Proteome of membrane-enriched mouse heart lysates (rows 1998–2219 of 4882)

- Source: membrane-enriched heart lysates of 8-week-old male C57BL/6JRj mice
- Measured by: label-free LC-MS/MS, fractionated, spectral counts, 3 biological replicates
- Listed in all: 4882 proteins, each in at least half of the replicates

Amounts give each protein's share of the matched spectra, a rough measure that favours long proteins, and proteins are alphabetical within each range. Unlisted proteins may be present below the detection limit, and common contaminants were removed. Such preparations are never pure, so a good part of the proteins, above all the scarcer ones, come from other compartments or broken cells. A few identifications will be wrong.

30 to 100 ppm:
gene	accession	protein_name
Acbd5	Q5XG73	Acyl-CoA-binding domain-containing protein 5
Acox3	Q9EPL9	Peroxisomal acyl-coenzyme A oxidase 3
Acp1	Q9D358	Low molecular weight phosphotyrosine protein phosphatase
Adcy9	P51830	Adenylate cyclase type 9
Adpgk	Q8VDL4	ADP-dependent glucokinase
Afm	O89020	Afamin
Agpat2	Q8K3K7	1-acyl-sn-glycerol-3-phosphate acyltransferase beta
Aimp2	Q8R010	Aminoacyl tRNA synthase complex-interacting multifunctional protein 2
Akap9	Q70FJ1	A-kinase anchor protein 9
Akr1e2	Q9DCT1	1,5-anhydro-D-fructose reductase
Alas1	Q8VC19	5-aminolevulinate synthase, non-specific, mitochondrial
Ankrd1	Q9CR42	Ankyrin repeat domain-containing protein 1
Anks1a	P59672	Ankyrin repeat and SAM domain-containing protein 1A
Apoc3	P33622	Apolipoprotein C-III
Arhgdib	Q61599	Rho GDP-dissociation inhibitor 2
Atp5if1	O35143	ATPase inhibitor, mitochondrial
Atp6v0d1	P51863	V-type proton ATPase subunit d 1
Atp6v1e1	P50518	V-type proton ATPase subunit E 1
B2m	P01887	Beta-2-microglobulin
Bag5	Q8CI32	BAG family molecular chaperone regulator 5
Bcap29	Q61334	B-cell receptor-associated protein 29
Bclaf1	Q8K019	Bcl-2-associated transcription factor 1
Btf3	Q64152	Transcription factor BTF3
Btf3l4	Q9CQH7	Transcription factor BTF3 homolog 4
C5	P06684	Complement C5
Camk2g	Q923T9	Calcium/calmodulin-dependent protein kinase type II subunit gamma
Celf1	P28659	CUGBP Elav-like family member 1
Chchd4	Q8VEA4	Mitochondrial intermembrane space import and assembly protein 40
Chtop	Q9CY57	Chromatin target of PRMT1 protein
Clcc1	Q99LI2	Chloride channel CLIC-like protein 1
Clptm1	Q8VBZ3	Putative lipid scramblase CLPTM1
Cltb	Q6IRU5	Clathrin light chain B
Cmpk1	Q9DBP5	UMP-CMP kinase
Cnot1	Q6ZQ08	CCR4-NOT transcription complex subunit 1
Cnp	P16330	2',3'-cyclic-nucleotide 3'-phosphodiesterase
Cnst	Q8CBC4	Consortin
Commd3	Q63829	COMM domain-containing protein 3
Cops7a	Q9CZ04	COP9 signalosome complex subunit 7a
Cops8	Q8VBV7	COP9 signalosome complex subunit 8
Cpne1	Q8C166	Copine-1
Cpped1	Q8BFS6	Serine/threonine-protein phosphatase CPPED1
Cr1l	Q64735	Complement component receptor 1-like protein
Csrp2	P97314	Cysteine and glycine-rich protein 2
Cst3	P21460	Cystatin-C
Cstb	Q62426	Cystatin-B
Ctsa	P16675	Lysosomal protective protein
Cux1	P70403	Protein CASP
Cxadr	P97792	Coxsackievirus and adenovirus receptor homolog
Dars2	Q8BIP0	Aspartate--tRNA ligase, mitochondrial
Dazap1	Q9JII5	DAZ-associated protein 1
Dbnl	Q62418	Drebrin-like protein
Dcaf8	Q8N7N5	DDB1- and CUL4-associated factor 8
Dcn	P28654	Decorin
Dctn4	Q8CBY8	Dynactin subunit 4
Dcun1d2	Q8BZJ7	DCN1-like protein 2
Diaph1	O08808	Protein diaphanous homolog 1
Diaph2	O70566	Protein diaphanous homolog 2
Dnajc30	P59041	DnaJ homolog subfamily C member 30, mitochondrial
Dnajc7	Q9QYI3	DnaJ homolog subfamily C member 7
Dsc2	P55292	Desmocollin-2
Ece1	Q4PZA2	Endothelin-converting enzyme 1
Eepd1	Q3TGW2	Endonuclease/exonuclease/phosphatase family domain-containing protein 1
Eif3g	Q9Z1D1	Eukaryotic translation initiation factor 3 subunit G
Eif3j1/Eif3j2	Q3UGC7	Eukaryotic translation initiation factor 3 subunit J-A
Eif5b	Q05D44	Eukaryotic translation initiation factor 5B
Emc10	Q3TAS6	ER membrane protein complex subunit 10
Endod1	Q8C522	Endonuclease domain-containing 1 protein
Enpp4	Q8BTJ4	Bis(5'-adenosyl)-triphosphatase enpp4
Ephb4	P54761	Ephrin type-B receptor 4
Exoc1	Q8R3S6	Exocyst complex component 1
Fam114a1	Q9D281	Protein Noxp20
Fbl	P35550	rRNA 2'-O-methyltransferase fibrillarin
Fmo5	P97872	Flavin-containing monooxygenase 5
Fmod	P50608	Fibromodulin
Fsd2	Q8BZ52	Fibronectin type III and SPRY domain-containing protein 2
Fubp1	Q91WJ8	Far upstream element-binding protein 1
Galk1	Q9R0N0	Galactokinase
Gna12	P27600	Guanine nucleotide-binding protein subunit alpha-12
Gng12	Q9DAS9	Guanine nucleotide-binding protein G(I)/G(S)/G(O) subunit gamma-12
Gss	P51855	Glutathione synthetase
H2-Ab1	P14483	H-2 class II histocompatibility antigen, A beta chain
Hgs	Q99LI8	Hepatocyte growth factor-regulated tyrosine kinase substrate
Hnrnph2	P70333	Heterogeneous nuclear ribonucleoprotein H2
Hrg	Q9ESB3	Histidine-rich glycoprotein
Hsd17b12	O70503	Very-long-chain 3-oxoacyl-CoA reductase
Icam1	P13597	Intercellular adhesion molecule 1
Icam2	P35330	Intercellular adhesion molecule 2
Igbp1	Q61249	Immunoglobulin-binding protein 1
Ighg2b	P01867	Immunoglobulin heavy constant gamma 2B
Isca1	Q9D924	Iron-sulfur cluster assembly 1 homolog, mitochondrial
Itgb2	P11835	Integrin beta-2
Kcnj11	Q61743	ATP-sensitive inward rectifier potassium channel 11
Krt8	P11679	Keratin, type II cytoskeletal 8
Letmd1	Q924L1	LETM1 domain-containing protein 1
Lonp2	Q9DBN5	Lon protease homolog 2, peroxisomal
Lpgat1	Q91YX5	Acyl-CoA:lysophosphatidylglycerol acyltransferase 1
Lrrc57	Q9D1G5	Leucine-rich repeat-containing protein 57
Lrrc8a	Q80WG5	Volume-regulated anion channel subunit LRRC8A
Ly6c1/Ly6c2	P0CW02	Lymphocyte antigen 6C1
Man2a1	P27046	Alpha-mannosidase 2
Map2k3	O09110	Dual specificity mitogen-activated protein kinase kinase 3
Mapk14	P47811	Mitogen-activated protein kinase 14
Mapkapk2	P49138	MAP kinase-activated protein kinase 2
Mark2	Q05512	Serine/threonine-protein kinase MARK2
Mat2b	Q99LB6	Methionine adenosyltransferase 2 subunit beta
Mbp	P04370	Myelin basic protein
Mesd	Q9ERE7	LRP chaperone MESD
Mgst3	Q9CPU4	Glutathione S-transferase 3, mitochondrial
Mical3	Q8CJ19	[F-actin]-monooxygenase MICAL3
Mief2	Q5NCS9	Mitochondrial dynamics protein MID49
Mmrn1	B2RPV6	Multimerin-1
Mob4	Q6PEB6	MOB-like protein phocein
Mrpl3	Q99N95	Large ribosomal subunit protein uL3m
Mrpl38	Q8K2M0	Large ribosomal subunit protein mL38
Mrpl49	Q9CQ40	Large ribosomal subunit protein mL49
Mrpl53	Q9D1H8	Large ribosomal subunit protein mL53
Mrps25	Q9D125	Small ribosomal subunit protein mS25
Mrps28	Q9CY16	Small ribosomal subunit protein bS1m
Mrps7	Q80X85	Small ribosomal subunit protein uS7m
Mta2	Q9R190	Metastasis-associated protein MTA2
Myh14	Q6URW6	Myosin-14
Naprt	Q8CC86	Nicotinate phosphoribosyltransferase
Ndufaf5	A2APY7	Arginine-hydroxylase NDUFAF5, mitochondrial
Ndufaf7	Q9CWG8	Protein arginine methyltransferase NDUFAF7, mitochondrial
Ndufb2	Q9CPU2	NADH dehydrogenase [ubiquinone] 1 beta subcomplex subunit 2, mitochondrial
Nln	Q91YP2	Neurolysin, mitochondrial
Nme3	Q9WV85	Nucleoside diphosphate kinase 3
Nnt	Q61941	NAD(P) transhydrogenase, mitochondrial
Nptn	P97300	Neuroplastin
Nt5c2	Q3V1L4	Cytosolic purine 5'-nucleotidase
Nudt2	P56380	Bis(5'-nucleosyl)-tetraphosphatase [asymmetrical]
Nudt8	Q9CR24	Mitochondrial coenzyme A diphosphatase NUDT8
Nup133	Q8R0G9	Nuclear pore complex protein Nup133
Nup210	Q9QY81	Nuclear pore membrane glycoprotein 210
Nutf2	P61971	Nuclear transport factor 2
Osbpl9	A2A8Z1	Oxysterol-binding protein-related protein 9
Parva	Q9EPC1	Alpha-parvin
Pepd	Q11136	Xaa-Pro dipeptidase
Pex3	Q9QXY9	Peroxisomal biogenesis factor 3
Pgrmc2	Q80UU9	Membrane-associated progesterone receptor component 2
Phospho1	Q8R2H9	Phosphoethanolamine/phosphocholine phosphatase
Phpt1	Q9DAK9	14 kDa phosphohistidine phosphatase
Plvap	Q91VC4	Plasmalemma vesicle-associated protein
Ppip5k2	Q6ZQB6	Inositol hexakisphosphate and diphosphoinositol-pentakisphosphate kinase 2
Ppm1l	Q8BHN0	Protein phosphatase 1L
Ppp1ca	P62137	Serine/threonine-protein phosphatase PP1-alpha catalytic subunit
Ppp1r12c	Q3UMT1	Protein phosphatase 1 regulatory subunit 12C
Prkab1	Q9R078	5'-AMP-activated protein kinase subunit beta-1
Prkg1	P0C605	cGMP-dependent protein kinase 1
Prmt1	Q9JIF0	Protein arginine N-methyltransferase 1
Psmb4	P99026	Proteasome subunit beta type-4
Psmb6	Q60692	Proteasome subunit beta type-6
Psmd4	O35226	26S proteasome non-ATPase regulatory subunit 4
Psmd9	Q9CR00	26S proteasome non-ATPase regulatory subunit 9
Ptpmt1	Q66GT5	Phosphatidylglycerophosphatase and protein-tyrosine phosphatase 1
Purb	O35295	Transcriptional regulator protein Pur-beta
Pycard	Q9EPB4	Apoptosis-associated speck-like protein containing a CARD
Qrsl1	Q9CZN8	Glutamyl-tRNA(Gln) amidotransferase subunit A, mitochondrial
Rab3gap2	Q8BMG7	Rab3 GTPase-activating protein non-catalytic subunit
Rad23b	P54728	UV excision repair protein RAD23 homolog B
Raly	Q64012	RNA-binding protein Raly
Rap2c	Q8BU31	Ras-related protein Rap-2c
Rbbp4	Q60972	Histone-binding protein RBBP4
Rbbp7	Q60973	Histone-binding protein RBBP7
Rbbp9	O88851	Serine hydrolase RBBP9
Rbm38/Rbm24	Q62176	RNA-binding protein 38
Rbm8a	Q9CWZ3	RNA-binding protein 8A
Rpl31	P62900	Large ribosomal subunit protein eL31
Rpl34	Q9D1R9	Large ribosomal subunit protein eL34
Rpl37a	P61514	Large ribosomal subunit protein eL43
Rps15	P62843	Small ribosomal subunit protein uS19
Sbds	P70122	Ribosome maturation protein SBDS
Scrn3	Q3TMH2	Secernin-3
Sel1l	Q9Z2G6	Protein sel-1 homolog 1
Septin8	Q8CHH9	Septin-8
Serhl	Q9EPB5	Serine hydrolase-like protein
Serpinb1a	Q9D154	Leukocyte elastase inhibitor A
Set	Q9EQU5	Protein SET
Sf3a3	Q9D554	Splicing factor 3A subunit 3
Sfxn1	Q99JR1	Sideroflexin-1
Smu1	Q3UKJ7	WD40 repeat-containing protein SMU1
Snw1	Q9CSN1	SNW domain-containing protein 1
Snx3	O70492	Sorting nexin-3
Sorbs3	Q9R1Z8	Vinexin
Sri	Q6P069	Sorcin
Ssr4	Q62186	Translocon-associated protein subunit delta
Stbd1	Q8C7E7	Starch-binding domain-containing protein 1
Stim1	P70302	Stromal interaction molecule 1
Stk39	Q9Z1W9	STE20/SPS1-related proline-alanine-rich protein kinase
Stx16	Q8BVI5	Syntaxin-16
Stx17	Q9D0I4	Syntaxin-17
Surf4	Q64310	Surfeit locus protein 4
Tacc2	Q9JJG0	Transforming acidic coiled-coil-containing protein 2
Tbc1d9b	Q5SVR0	TBC1 domain family member 9B
Tgfb1i1	Q62219	Transforming growth factor beta-1-induced transcript 1 protein
Thnsl1	Q8BH55	Threonine synthase-like 1
Thop1	Q8C1A5	Thimet oligopeptidase
Timm22	Q9CQ85	Mitochondrial import inner membrane translocase subunit Tim22
Timp3	P39876	Metalloproteinase inhibitor 3
Tm9sf4	Q8BH24	Transmembrane 9 superfamily member 4
Tnpo1	Q8BFY9	Transportin-1
Top1	Q04750	DNA topoisomerase 1
Tppp3	Q9CRB6	Tubulin polymerization-promoting protein family member 3
Trim63	Q38HM4	E3 ubiquitin-protein ligase TRIM63
Trmu	Q9DAT5	Mitochondrial tRNA-specific 2-thiouridylase 1
Trnt1	Q8K1J6	CCA tRNA nucleotidyltransferase 1, mitochondrial
Ttc19	Q8CC21	Tetratricopeptide repeat protein 19, mitochondrial
Txndc12	Q9CQU0	Thioredoxin domain-containing protein 12
Uaca	Q8CGB3	Uveal autoantigen with coiled-coil domains and ankyrin repeats
Ube2k	P61087	Ubiquitin-conjugating enzyme E2 K
Ubqln1	Q8R317	Ubiquilin-1
Uqcc1	Q9CWU6	Ubiquinol-cytochrome c reductase complex assembly factor 1
Use1	Q9CQ56	Vesicle transport protein USE1
Usp13	Q5BKP2	Ubiquitin carboxyl-terminal hydrolase 13
Usp47	Q8BY87	Ubiquitin carboxyl-terminal hydrolase 47
Usp7	Q6A4J8	Ubiquitin carboxyl-terminal hydrolase 7
Vps29	Q9QZ88	Vacuolar protein sorting-associated protein 29
Vps36	Q91XD6	Vacuolar protein-sorting-associated protein 36
Vps4b	P46467	Vacuolar protein sorting-associated protein 4B
Wipi1	Q8R3E3	WD repeat domain phosphoinositide-interacting protein 1
Ykt6	Q9CQW1	Synaptobrevin homolog YKT6
Znf512	Q69Z99	Zinc finger protein 512